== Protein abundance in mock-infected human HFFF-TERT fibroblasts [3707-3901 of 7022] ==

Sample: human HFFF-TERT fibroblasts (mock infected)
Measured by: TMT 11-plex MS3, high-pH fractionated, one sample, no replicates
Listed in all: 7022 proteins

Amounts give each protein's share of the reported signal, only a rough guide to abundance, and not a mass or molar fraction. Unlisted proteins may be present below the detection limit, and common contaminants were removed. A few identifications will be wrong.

rank,gene_name,protein,share (ppm)
3707,ARMC6,Armadillo repeat-containing protein 6,55
3708,STX18,Syntaxin-18,55
3709,TRMT1L,tRNA (guanine(27)-N(2))-dimethyltransferase,55
3710,TNFAIP2,Tumor necrosis factor alpha-induced protein 2,55
3711,RGS3,Regulator of G-protein signaling 3,55
3712,ARHGAP31,Rho GTPase-activating protein 31,55
3713,EML1,Echinoderm microtubule-associated protein-like 1,55
3714,GALNT6,Polypeptide N-acetylgalactosaminyltransferase 6,55
3715,ERCC1,DNA excision repair protein ERCC-1,55
3716,MRPS12,Small ribosomal subunit protein uS12m,55
3717,NEK1,Serine/threonine-protein kinase Nek1,55
3718,TFPI2,Tissue factor pathway inhibitor 2,55
3719,TIMM10,Mitochondrial import inner membrane translocase subunit Tim10,55
3720,PI4KB,Phosphatidylinositol 4-kinase beta,55
3721,JMJD6,Bifunctional arginine demethylase and lysyl-hydroxylase JMJD6,55
3722,STX12,Syntaxin-12,55
3723,ZSWIM8,Zinc finger SWIM domain-containing protein 8,55
3724,L3MBTL3,Lethal(3)malignant brain tumor-like protein 3,55
3725,NSMCE1,Non-structural maintenance of chromosomes element 1 homolog,55
3726,RNF220,E3 ubiquitin-protein ligase RNF220,55
3727,DPM1,Dolichol-phosphate mannosyltransferase subunit 1,55
3728,NEK6,Serine/threonine-protein kinase Nek6,55
3729,THOC3,THO complex subunit 3,55
3730,CEP192,Centrosomal protein of 192 kDa,55
3731,TACC3,Transforming acidic coiled-coil-containing protein 3,55
3732,ATP9A,Probable phospholipid-transporting ATPase IIA,55
3733,GCLM,Glutamate--cysteine ligase regulatory subunit,55
3734,MTRR,Methionine synthase reductase,55
3735,MIPEP,Mitochondrial intermediate peptidase,55
3736,AHDC1,Transcription factor Gibbin,55
3737,TBL1X,F-box-like/WD repeat-containing protein TBL1X,55
3738,C3,Complement C3,55
3739,TIMM50,Mitochondrial import inner membrane translocase subunit TIM50,55
3740,GPD1L,Glycerol-3-phosphate dehydrogenase 1-like protein,55
3741,MAPKAP1,Target of rapamycin complex 2 subunit MAPKAP1,55
3742,GRAMD2B,GRAM domain-containing protein 2B,55
3743,HELZ,Probable helicase with zinc finger domain,55
3744,USP25,Ubiquitin carboxyl-terminal hydrolase 25,55
3745,COPZ2,Coatomer subunit zeta-2,55
3746,TANK,TRAF family member-associated NF-kappa-B activator,55
3747,HTT,Huntingtin,55
3748,EPB41,Protein 4.1,55
3749,ALS2,Alsin,54
3750,TCP11L1,T-complex protein 11-like protein 1,54
3751,SNX8,Sorting nexin-8,54
3752,DDX51,ATP-dependent RNA helicase DDX51,54
3753,DNAJB6,DnaJ homolog subfamily B member 6,54
3754,DNAJC1,DnaJ homolog subfamily C member 1,54
3755,ATP6AP1,V-type proton ATPase subunit S1,54
3756,EVI5L,EVI5-like protein,54
3757,HACD3,Very-long-chain (3R)-3-hydroxyacyl-CoA dehydratase 3,54
3758,DNAJC16,DnaJ homolog subfamily C member 16,54
3759,TRAPPC11,Trafficking protein particle complex subunit 11,54
3760,TCAF2,TRPM8 channel-associated factor 2,54
3761,PHC2,Polyhomeotic-like protein 2,54
3762,PRKRA,Interferon-inducible double-stranded RNA-dependent protein kinase activator A,54
3763,RPA3,Replication protein A 14 kDa subunit,54
3764,STMN4,Stathmin-4,54
3765,TPBG,Trophoblast glycoprotein,54
3766,CHD1,Chromodomain-helicase-DNA-binding protein 1,54
3767,TMEM9B,Transmembrane protein 9B,54
3768,TRAF6,TNF receptor-associated factor 6,54
3769,RUFY3,Protein RUFY3,54
3770,TECPR2,Tectonin beta-propeller repeat-containing protein 2,54
3771,TRIM33,E3 ubiquitin-protein ligase TRIM33,54
3772,QTRT1,Queuine tRNA-ribosyltransferase catalytic subunit 1,54
3773,ARMH3,Armadillo-like helical domain-containing protein 3,54
3774,TRIM3,Tripartite motif-containing protein 3,54
3775,CNOT2,CCR4-NOT transcription complex subunit 2,54
3776,MKRN2,E3 ubiquitin-protein ligase makorin-2,54
3777,DHTKD1,2-oxoadipate dehydrogenase complex component E1,54
3778,FMNL2,Formin-like protein 2,54
3779,HDAC4,Histone deacetylase 4,54
3780,SSNA1,Microtubule nucleation factor SSNA1,54
3781,PLAT,Tissue-type plasminogen activator,54
3782,PTPRG,Receptor-type tyrosine-protein phosphatase gamma,54
3783,OCC1,Overexpressed in colon carcinoma 1 protein,54
3784,TMED5,Transmembrane emp24 domain-containing protein 5,54
3785,GMPPB,Mannose-1-phosphate guanylyltransferase catalytic subunit beta,54
3786,CHMP5,Charged multivesicular body protein 5,54
3787,MRPS22,Small ribosomal subunit protein mS22,54
3788,FRMD8,FERM domain-containing protein 8,54
3789,MKLN1,Muskelin,54
3790,NDUFA7,NADH dehydrogenase [ubiquinone] 1 alpha subcomplex subunit 7,54
3791,BYSL,Bystin,54
3792,HIF1A,Hypoxia-inducible factor 1-alpha,54
3793,UBFD1,Ubiquitin domain-containing protein UBFD1,54
3794,CCNH,Cyclin-H,53
3795,NDUFA9,"NADH dehydrogenase [ubiquinone] 1 alpha subcomplex subunit 9, mitochondrial",53
3796,INPP4B,Inositol polyphosphate 4-phosphatase type II,53
3797,CORO1A,Coronin-1A,53
3798,AKAP17A,A-kinase anchor protein 17A,53
3799,LAMP2,Lysosome-associated membrane glycoprotein 2,53
3800,TAX1BP3,Tax1-binding protein 3,53
3801,VPS37B,Vacuolar protein sorting-associated protein 37B,53
3802,SEC11A,Signal peptidase complex catalytic subunit SEC11A,53
3803,USP32,Ubiquitin carboxyl-terminal hydrolase 32,53
3804,EIF4EBP1,Eukaryotic translation initiation factor 4E-binding protein 1,53
3805,PDK1,"[Pyruvate dehydrogenase (acetyl-transferring)] kinase isozyme 1, mitochondrial",53
3806,GOLM1,Golgi membrane protein 1,53
3807,EXT2,Exostosin-2,53
3808,BCKDHB,"2-oxoisovalerate dehydrogenase subunit beta, mitochondrial",53
3809,GNL3L,Guanine nucleotide-binding protein-like 3-like protein,53
3810,ITPR1,"Inositol 1,4,5-trisphosphate-gated calcium channel ITPR1",53
3811,PPP2R2B,Serine/threonine-protein phosphatase 2A 55 kDa regulatory subunit B beta isoform,53
3812,HYPK,Huntingtin-interacting protein K,53
3813,RCOR1,REST corepressor 1,53
3814,ATE1,Arginyl-tRNA--protein transferase 1,53
3815,OSTM1,Osteopetrosis-associated transmembrane protein 1,53
3816,SMYD3,Histone-lysine N-methyltransferase SMYD3,53
3817,VAMP5,Vesicle-associated membrane protein 5,53
3818,MAB21L1,Putative nucleotidyltransferase MAB21L1,53
3819,CCDC90B,"Coiled-coil domain-containing protein 90B, mitochondrial",53
3820,MYEF2,Myelin expression factor 2,53
3821,DDX19A,ATP-dependent RNA helicase DDX19A,53
3822,ERCC5,DNA excision repair protein ERCC-5,53
3823,RAB11FIP1,Rab11 family-interacting protein 1,53
3824,LRRC8C,Volume-regulated anion channel subunit LRRC8C,53
3825,IFT80,Intraflagellar transport protein 80 homolog,53
3826,AJUBA,LIM domain-containing protein ajuba,53
3827,IMP3,U3 small nucleolar ribonucleoprotein protein IMP3,53
3828,PARG,Poly(ADP-ribose) glycohydrolase,52
3829,UBQLN2,Ubiquilin-2,52
3830,CYB5A,Cytochrome b5,52
3831,INTS12,Integrator complex subunit 12,52
3832,SCAMP4,Secretory carrier-associated membrane protein 4,52
3833,PIGT,GPI-anchor transamidase component PIGT,52
3834,VRK2,Serine/threonine-protein kinase VRK2,52
3835,BNIP1,Vesicle transport protein SEC20,52
3836,ALPK2,Alpha-protein kinase 2,52
3837,TNRC18,Trinucleotide repeat-containing gene 18 protein,52
3838,NSMCE3,Non-structural maintenance of chromosomes element 3 homolog,52
3839,SGTB,Small glutamine-rich tetratricopeptide repeat-containing protein beta,52
3840,BAZ2A,Bromodomain adjacent to zinc finger domain protein 2A,52
3841,CCNK,Cyclin-K,52
3842,GTF3C5,General transcription factor 3C polypeptide 5,52
3843,FAS,Tumor necrosis factor receptor superfamily member 6,52
3844,FAT4,Protocadherin Fat 4,52
3845,STAU2,Double-stranded RNA-binding protein Staufen homolog 2,52
3846,WBP4,WW domain-binding protein 4,52
3847,LRRC57,Leucine-rich repeat-containing protein 57,52
3848,OTULIN,Ubiquitin thioesterase otulin,52
3849,KDM2A,Lysine-specific demethylase 2A,52
3850,BAZ1A,Bromodomain adjacent to zinc finger domain protein 1A,52
3851,TGFB2,Transforming growth factor beta-2 proprotein,52
3852,B3GLCT,"Beta-1,3-glucosyltransferase",52
3853,CELF2,CUGBP Elav-like family member 2,52
3854,DDX52,Probable ATP-dependent RNA helicase DDX52,52
3855,QTRT2,Queuine tRNA-ribosyltransferase accessory subunit 2,52
3856,NUDCD2,NudC domain-containing protein 2,52
3857,FAHD1,"Oxaloacetate tautomerase FAHD1, mitochondrial",51
3858,GIT2,ARF GTPase-activating protein GIT2,51
3859,PSMB8,Proteasome subunit beta type-8,51
3860,COMMD4,COMM domain-containing protein 4,51
3861,EXOSC9,Exosome complex component RRP45,51
3862,COMMD10,COMM domain-containing protein 10,51
3863,AKAP10,"A-kinase anchor protein 10, mitochondrial",51
3864,SPCS1,Signal peptidase complex subunit 1,51
3865,CASC3,Protein CASC3,51
3866,GMDS,"GDP-mannose 4,6 dehydratase",51
3867,RBBP9,Serine hydrolase RBBP9,51
3868,MED6,Mediator of RNA polymerase II transcription subunit 6,51
3869,SLC27A4,Long-chain fatty acid transport protein 4,51
3870,NAV2,Neuron navigator 2,51
3871,YJU2,Splicing factor YJU2,51
3872,MED13,Mediator of RNA polymerase II transcription subunit 13,51
3873,INTS14,Integrator complex subunit 14,51
3874,RBM15B,Putative RNA-binding protein 15B,51
3875,GPC6,Glypican-6,51
3876,GALM,Galactose mutarotase,51
3877,PHF20L1,PHD finger protein 20-like protein 1,51
3878,HMG20A,High mobility group protein 20A,51
3879,SMARCA2,SWI/SNF-related matrix-associated actin-dependent regulator of chromatin subfamily A member 2,51
3880,MBD4,Methyl-CpG-binding domain protein 4,51
3881,DENND2B,DENN domain-containing protein 2B,51
3882,TM9SF1,Transmembrane 9 superfamily member 1,51
3883,SOWAHC,Ankyrin repeat domain-containing protein SOWAHC,51
3884,GFM2,"Ribosome-releasing factor 2, mitochondrial",51
3885,NDUFA5,NADH dehydrogenase [ubiquinone] 1 alpha subcomplex subunit 5,51
3886,PTTG1IP,Pituitary tumor-transforming gene 1 protein-interacting protein,51
3887,HSPA12A,Heat shock 70 kDa protein 12A,51
3888,TMEM209,Transmembrane protein 209,51
3889,SUMO1,Small ubiquitin-related modifier 1,51
3890,MEF2D,Myocyte-specific enhancer factor 2D,51
3891,OSBPL10,Oxysterol-binding protein-related protein 10,51
3892,GLCE,D-glucuronyl C5-epimerase,51
3893,PDCD6,Programmed cell death protein 6,51
3894,GSPT2,Eukaryotic peptide chain release factor GTP-binding subunit ERF3B,51
3895,SCRN2,Secernin-2,51
3896,TSEN34,tRNA-splicing endonuclease subunit Sen34,50
3897,SPC24,Kinetochore protein Spc24,50
3898,SLC30A9,"Proton-coupled zinc antiporter SLC30A9, mitochondrial",50
3899,CMC1,COX assembly mitochondrial protein homolog,50
3900,TTC4,Tetratricopeptide repeat protein 4,50
3901,CARS2,"Probable cysteine--tRNA ligase, mitochondrial",50